LOC100813415 Cupin type-1 domain-containing protein in Glycine max

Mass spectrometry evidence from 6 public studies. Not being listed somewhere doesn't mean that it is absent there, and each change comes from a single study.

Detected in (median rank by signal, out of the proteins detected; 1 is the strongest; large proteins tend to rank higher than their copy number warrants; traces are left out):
alternative protein food | no. 68 of 4300 (1 study)
tofu | no. 51 of 1300 (1 study)
tempeh (microbial community with Glycine max) | no. 61 of 1100 (1 study)
seed | no. 82 of 1800 (2 studies, 43 to 120)
miso (microbial community with Glycine max) | no. 220 of 1200 (1 study)
radicle | no. 2000 of 3100 (1 study)

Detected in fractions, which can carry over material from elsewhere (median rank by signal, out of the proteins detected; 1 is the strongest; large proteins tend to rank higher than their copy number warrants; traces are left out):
seed, protein isolate | no. 18 of 220 (1 study)

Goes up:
50 mM CaCl2 vs water — radicles of germinating soybean seeds — 10-fold (n=3)